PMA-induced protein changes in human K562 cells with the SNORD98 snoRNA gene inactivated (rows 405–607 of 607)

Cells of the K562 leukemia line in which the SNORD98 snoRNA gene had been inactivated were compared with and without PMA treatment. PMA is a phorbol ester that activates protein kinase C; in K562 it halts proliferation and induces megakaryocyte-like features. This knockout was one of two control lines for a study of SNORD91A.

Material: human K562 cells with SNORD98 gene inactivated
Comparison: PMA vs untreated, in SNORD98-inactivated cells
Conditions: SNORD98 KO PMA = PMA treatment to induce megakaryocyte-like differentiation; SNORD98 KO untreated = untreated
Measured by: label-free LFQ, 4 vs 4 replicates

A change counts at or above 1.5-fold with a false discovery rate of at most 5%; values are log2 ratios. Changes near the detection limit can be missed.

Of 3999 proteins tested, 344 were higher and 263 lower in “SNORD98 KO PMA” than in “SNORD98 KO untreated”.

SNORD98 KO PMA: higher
SH3BGRL (Adapter SH3BGRL): +0.8; NDRG2 (Protein NDRG2): +0.8; SLC25A22 (Mitochondrial glutamate carrier 1): +0.8; CTSZ (Cathepsin Z): +0.8; HMGA1 (High mobility group protein HMG-I/HMG-Y): +0.8; ARL15 (ADP-ribosylation factor-like protein 15): +0.8; CYCS (Cytochrome c): +0.8; CTH (Cystathionine gamma-lyase): +0.8; SPRYD4 (SPRY domain-containing protein 4): +0.8; NDUFS4 (NADH dehydrogenase [ubiquinone] iron-sulfur protein 4, mitochondrial): +0.8.
SDR39U1 (Epimerase family protein SDR39U1): +0.8; NDUFS1 (NADH-ubiquinone oxidoreductase 75 kDa subunit, mitochondrial): +0.7; GUSB (Beta-glucuronidase): +0.7; ANXA5 (Annexin A5): +0.7; TP53BP1 (TP53-binding protein 1): +0.7; SLC25A20 (Mitochondrial carnitine/acylcarnitine carrier protein): +0.7; MYO1D (Unconventional myosin-Id): +0.7; SEC22B (Vesicle-trafficking protein SEC22b): +0.7; CYC1 (Cytochrome c1, heme protein, mitochondrial): +0.7; NDUFS3 (NADH dehydrogenase [ubiquinone] iron-sulfur protein 3, mitochondrial): +0.7.
VAMP3/VAMP2 (Vesicle-associated membrane protein 3): +0.7; LETM1 (Mitochondrial proton/calcium exchanger protein): +0.7; UQCRB (Cytochrome b-c1 complex subunit 7): +0.7; MACROH2A1 (Core histone macro-H2A.1): +0.7; CCS (Copper chaperone for superoxide dismutase): +0.7; ACO2 (Aconitate hydratase, mitochondrial): +0.7; NPC1 (NPC intracellular cholesterol transporter 1): +0.7; FASTKD1 (FAST kinase domain-containing protein 1, mitochondrial): +0.7; H4C1 (Histone H4): +0.7; CPD (Carboxypeptidase D): +0.7.
ETFB (Electron transfer flavoprotein subunit beta): +0.7; NDUFB3 (NADH dehydrogenase [ubiquinone] 1 beta subcomplex subunit 3): +0.7; NDUFA7 (NADH dehydrogenase [ubiquinone] 1 alpha subcomplex subunit 7): +0.7; NDUFA10 (NADH dehydrogenase [ubiquinone] 1 alpha subcomplex subunit 10, mitochondrial): +0.7; HADHB (Trifunctional enzyme subunit beta, mitochondrial): +0.7; GOLGA2 (Golgin subfamily A member 2): +0.7; NDUFA8 (NADH dehydrogenase [ubiquinone] 1 alpha subcomplex subunit 8): +0.7; MSMO1 (Methylsterol monooxygenase 1): +0.7; NAGA (Alpha-N-acetylgalactosaminidase): +0.7; FLNC (Filamin-C): +0.7.
MRPL15 (Large ribosomal subunit protein uL15m): +0.7; ABHD10 (Palmitoyl-protein thioesterase ABHD10, mitochondrial): +0.7; DR1 (Protein Dr1): +0.7; NDUFS7 (NADH dehydrogenase [ubiquinone] iron-sulfur protein 7, mitochondrial): +0.7; LYPLA2 (Acyl-protein thioesterase 2): +0.7; NIBAN2 (Protein Niban 2): +0.7; DMD (Dystrophin): +0.7; FAM20B (Glycosaminoglycan xylosylkinase): +0.7; FNDC3A (Fibronectin type-III domain-containing protein 3A): +0.7; PLEC (Plectin): +0.7.
TPRKB (EKC/KEOPS complex subunit TPRKB): +0.7; SEL1L (Protein sel-1 homolog 1): +0.7; SPRY4 (Protein sprouty homolog 4): +0.7; LAMTOR3 (Ragulator complex protein LAMTOR3): +0.7; NDUFA9 (NADH dehydrogenase [ubiquinone] 1 alpha subcomplex subunit 9, mitochondrial): +0.7; MTIF2 (Translation initiation factor IF-2, mitochondrial): +0.7; CSRP1 (Cysteine and glycine-rich protein 1): +0.7; FTO (Alpha-ketoglutarate-dependent dioxygenase FTO): +0.7; ACOT9 (Acyl-coenzyme A thioesterase 9, mitochondrial): +0.7; SERPINB1 (Leukocyte elastase inhibitor): +0.7.
CAPN2 (Calpain-2 catalytic subunit): +0.7; TRIM25 (E3 ubiquitin/ISG15 ligase TRIM25): +0.7; SFXN1 (Sideroflexin-1): +0.7; PDIA5 (Protein disulfide-isomerase A5): +0.7; OGDH (2-oxoglutarate dehydrogenase complex component E1): +0.7; GALK1 (Galactokinase): +0.7; ACSF3 (Malonate--CoA ligase ACSF3, mitochondrial): +0.7; VAPA (Vesicle-associated membrane protein-associated protein A): +0.7; ALDOA (Fructose-bisphosphate aldolase A): +0.7; TLN1 (Talin-1): +0.7.
MECR (Enoyl-[acyl-carrier-protein] reductase, mitochondrial): +0.7; MBD2 (Methyl-CpG-binding domain protein 2): +0.7; MRPS7 (Small ribosomal subunit protein uS7m): +0.7; MYO1C (Unconventional myosin-Ic): +0.7; PHC2 (Polyhomeotic-like protein 2): +0.7; LMAN1 (Protein ERGIC-53): +0.7; TARS2 (Threonine--tRNA ligase, mitochondrial): +0.7; SLC25A11 (Mitochondrial 2-oxoglutarate/malate carrier protein): +0.7; MGST3 (Glutathione S-transferase 3, mitochondrial): +0.7; LIAS (Lipoyl synthase, mitochondrial): +0.7.
EML2 (Echinoderm microtubule-associated protein-like 2): +0.7; NDUFS6 (NADH dehydrogenase [ubiquinone] iron-sulfur protein 6, mitochondrial): +0.7; LEMD2 (LEM domain-containing protein 2): +0.7; PDHA1 (Pyruvate dehydrogenase E1 component subunit alpha, somatic form, mitochondrial): +0.7; CBX8 (Chromobox protein homolog 8): +0.7; STOML2 (Stomatin-like protein 2, mitochondrial): +0.7; ATP5ME (ATP synthase F(0) complex subunit e, mitochondrial): +0.6; XPC (DNA repair protein complementing XP-C cells): +0.6; ECHS1 (Enoyl-CoA hydratase, mitochondrial): +0.6; SH3GLB1 (Endophilin-B1): +0.6.
H2AZ2/H2AZ1 (Histone H2A.V): +0.6; AKR1A1 (Aldo-keto reductase family 1 member A1): +0.6; MAGED2 (Melanoma-associated antigen D2): +0.6; STX4 (Syntaxin-4): +0.6; SQSTM1 (Sequestosome-1): +0.6; AMPD3 (AMP deaminase 3): +0.6; GBE1 (1,4-alpha-glucan-branching enzyme): +0.6; TERF2 (Telomeric repeat-binding factor 2): +0.6; GOLGA5 (Golgin subfamily A member 5): +0.6; DBT (Lipoamide acyltransferase component of branched-chain alpha-keto acid dehydrogenase complex, mitochondrial): +0.6.
PDHB (Pyruvate dehydrogenase E1 component subunit beta, mitochondrial): +0.6; ENPP3 (Ectonucleotide pyrophosphatase/phosphodiesterase family member 3): +0.6; GALE (UDP-glucose 4-epimerase): +0.6; ABCB7 (Iron-sulfur clusters transporter ABCB7, mitochondrial): +0.6; BCAP31 (B-cell receptor-associated protein 31): +0.6; B2M (Beta-2-microglobulin): +0.6; GALM (Galactose mutarotase): +0.6; STX12 (Syntaxin-12): +0.6; VCP (Transitional endoplasmic reticulum ATPase): +0.6; VASP (Vasodilator-stimulated phosphoprotein): +0.6.
XXYLT1 (Xyloside xylosyltransferase 1): +0.6; FERMT3 (Fermitin family homolog 3): +0.6; SNCG (Gamma-synuclein): +0.6; STX7 (Syntaxin-7): +0.6; AMPD2 (AMP deaminase 2): +0.6; CELF2 (CUGBP Elav-like family member 2): +0.6; MTX1 (Metaxin-1): +0.6; LRSAM1 (E3 ubiquitin-protein ligase LRSAM1): +0.6; HDHD2 (Haloacid dehalogenase-like hydrolase domain-containing protein 2): +0.6; CPT2 (Carnitine O-palmitoyltransferase 2, mitochondrial): +0.6.
FLOT2 (Flotillin-2): +0.6; B3GAT3 (Galactosylgalactosylxylosylprotein 3-beta-glucuronosyltransferase 3): +0.6; PRCP (Lysosomal Pro-X carboxypeptidase): +0.6; HIBCH (3-hydroxyisobutyryl-CoA hydrolase, mitochondrial): +0.6; TGM2 (Protein-glutamine gamma-glutamyltransferase 2): +0.6; AIFM1 (Apoptosis-inducing factor 1, mitochondrial): +0.6; OXNAD1 (Oxidoreductase NAD-binding domain-containing protein 1): +0.6; APOOL (MICOS complex subunit MIC27): +0.6; RAB8B (Ras-related protein Rab-8B): +0.6; H3-7 (Histone H3-7): +0.6.
SSR3 (Translocon-associated protein subunit gamma): +0.6; BCAT2 (Branched-chain-amino-acid aminotransferase, mitochondrial): +0.6; VPS39 (Vam6/Vps39-like protein): +0.6; NDUFV2 (NADH dehydrogenase [ubiquinone] flavoprotein 2, mitochondrial): +0.6; NDUFA6 (NADH dehydrogenase [ubiquinone] 1 alpha subcomplex subunit 6): +0.6; EPHX2 (Bifunctional epoxide hydrolase 2): +0.6.

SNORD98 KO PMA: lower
RNF114 (E3 ubiquitin-protein ligase RNF114): -0.7; EIF4G1 (Eukaryotic translation initiation factor 4 gamma 1): -0.7; YTHDC2 (3'-5' RNA helicase YTHDC2): -0.7; IPO5 (Importin-5): -0.7; NPM3 (Nucleoplasmin-3): -0.7; GABARAPL2 (Gamma-aminobutyric acid receptor-associated protein-like 2): -0.7; BUD23 (18S rRNA (guanine-N(7))-methyltransferase): -0.7; TRIP13 (Pachytene checkpoint protein 2 homolog): -0.7; PPIL2 (RING-type E3 ubiquitin-protein ligase PPIL2): -0.7; GTF2E2 (Transcription initiation factor IIE subunit beta): -0.7; AURKB (Aurora kinase B): -0.7; RWDD1 (RWD domain-containing protein 1): -0.6; INCENP (Inner centromere protein): -0.6; FKBP4 (Peptidyl-prolyl cis-trans isomerase FKBP4): -0.6; AMDHD2 (N-acetylglucosamine-6-phosphate deacetylase): -0.6; PPP4R3B (Serine/threonine-protein phosphatase 4 regulatory subunit 3B): -0.6; MAP3K4 (Mitogen-activated protein kinase kinase kinase 4): -0.6; ASCC1 (Activating signal cointegrator 1 complex subunit 1): -0.6; XPO5 (Exportin-5): -0.6; SMC2 (Structural maintenance of chromosomes protein 2): -0.6; LNPEP (Leucyl-cystinyl aminopeptidase): -0.6; ASCC3 (Activating signal cointegrator 1 complex subunit 3): -0.6; GTPBP2 (GTP-binding protein 2): -0.6; CDK2 (Cyclin-dependent kinase 2): -0.6; RTN1 (Reticulon-1): -0.6; HSPH1 (Heat shock protein 105 kDa): -0.6; EIF3G (Eukaryotic translation initiation factor 3 subunit G): -0.6; USP16 (Ubiquitin carboxyl-terminal hydrolase 16): -0.6.
SLC3A2 (Amino acid transporter heavy chain SLC3A2): -0.6; NLE1 (Notchless protein homolog 1): -0.6; TRAF2 (TNF receptor-associated factor 2): -0.6; CMTR1 (Cap-specific mRNA (nucleoside-2'-O-)-methyltransferase 1): -0.6; CDK7 (Cyclin-dependent kinase 7): -0.6; DDX21 (Nucleolar RNA helicase 2): -0.6; STUB1 (E3 ubiquitin-protein ligase CHIP): -0.6; CAD (Multifunctional protein CAD): -0.6; MRI1 (Methylthioribose-1-phosphate isomerase): -0.6; LLPH (Protein LLP homolog): -0.6; NTMT1 (N-terminal Xaa-Pro-Lys N-methyltransferase 1): -0.6; MSH2 (DNA mismatch repair protein Msh2): -0.6; CT45A3/CT45A1/CT45A2/… (Cancer/testis antigen family 45 member A3): -0.6; PAICS (Bifunctional phosphoribosylaminoimidazole carboxylase/phosphoribosylaminoimidazole succinocarboxamide synthetase): -0.6; TMEM161A (Transmembrane protein 161A): -0.6; PLCD1 (1-phosphatidylinositol 4,5-bisphosphate phosphodiesterase delta-1): -0.6; RABL6 (Rab-like protein 6): -0.6; EIF5 (Eukaryotic translation initiation factor 5): -0.6; UBE2O ((E3-independent) E2 ubiquitin-conjugating enzyme): -0.6; CACYBP (Calcyclin-binding protein): -0.6; SLC35F6 (Solute carrier family 35 member F6): -0.6; CASP6 (Caspase-6): -0.6; APOBEC3C (DNA dC->dU-editing enzyme APOBEC-3C): -0.6; RPL27A (Large ribosomal subunit protein uL15): -0.6; PDCD5 (Programmed cell death protein 5): -0.6; AAAS (Aladin): -0.6; POLD3 (DNA polymerase delta subunit 3): -0.6; PRKCD (Protein kinase C delta type): -0.6.
MAX (Protein max): -0.6; RLIG1 (RNA ligase 1): -0.6; GPHN (Gephyrin): -0.6; ANKRD17 (Ankyrin repeat domain-containing protein 17): -0.6; PTDSS1 (Phosphatidylserine synthase 1): -0.6; EHMT1 (Histone-lysine N-methyltransferase EHMT1): -0.6; PHACTR4 (Phosphatase and actin regulator 4): -0.6; PWP1 (Periodic tryptophan protein 1 homolog): -0.6; WDR3 (WD repeat-containing protein 3): -0.6; DDX55 (ATP-dependent RNA helicase DDX55): -0.6; TTC4 (Tetratricopeptide repeat protein 4): -0.6.